== Drosophila melanogaster Dmel\CG2875 – LD21615p ==

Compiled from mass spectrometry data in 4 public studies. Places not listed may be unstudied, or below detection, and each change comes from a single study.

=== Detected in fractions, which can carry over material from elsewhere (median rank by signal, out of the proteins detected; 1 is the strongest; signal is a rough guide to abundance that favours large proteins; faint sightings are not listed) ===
- Kc167 cells, nucleus — no. 830 of 3600 (1 study)

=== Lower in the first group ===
- dissected guts of adult female Drosophila melanogaster; P. entomophila infection (16 h) vs uninfected: 1.5-fold (n=5)
- indirect flight muscles of adult Drosophila melanogaster; salm knockdown vs wild type: 1.8-fold (n=2)

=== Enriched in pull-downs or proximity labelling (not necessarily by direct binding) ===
- streptavidin pull-downs of biotinylated proteins from Drosophila S2 cells; dSTING-MiniTurbo pull-down vs EGFP control: 3.5-fold (n=6)